HSPA12A, Heat shock protein family A (Hsp70) member 12A in Sus scrofa

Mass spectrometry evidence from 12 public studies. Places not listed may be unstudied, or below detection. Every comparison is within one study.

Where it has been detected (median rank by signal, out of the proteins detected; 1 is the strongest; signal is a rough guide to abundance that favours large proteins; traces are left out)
* cerebral cortex [no. 190 of 4600 (1 study)]
* glomerulus [no. 110 of 1400 (1 study)]
* caudate nucleus [no. 270 of 5100 (1 study)]
* breast [no. 200 of 2200 (1 study)]
* kidney [no. 360 of 3300 (1 study)]
* sperm [no. 460 of 1700 (1 study)]
* sperm [no. 500 of 1800 (1 study)]
* artery [no. 1300 of 2100 (1 study)]
* pancreas [no. 2300 of 6500 (2 studies, 2200 to 2500)]
* left atrium [no. 2200 of 5200 (1 study)]
* left ventricle [no. 2400 of 5000 (1 study)]
* right ventricle [no. 2500 of 5000 (1 study)]
* longissimus dorsi muscle [no. 2600 of 5100 (1 study)]
* right atrium [no. 2800 of 5200 (1 study)]
* endometrium [no. 3100 of 5100 (1 study)]

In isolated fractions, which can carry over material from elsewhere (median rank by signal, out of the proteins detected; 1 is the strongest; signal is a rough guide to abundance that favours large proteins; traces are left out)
* breast, decellularized extracellular matrix [no. 190 of 1300 (1 study)]

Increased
* 240 days vs 60 days of age, in backfat of Ningxiang barrow pigs: 1.7-fold (n=3)
* 360 days vs 60 days of age, in backfat of Ningxiang barrow pigs: 1.6-fold (n=3)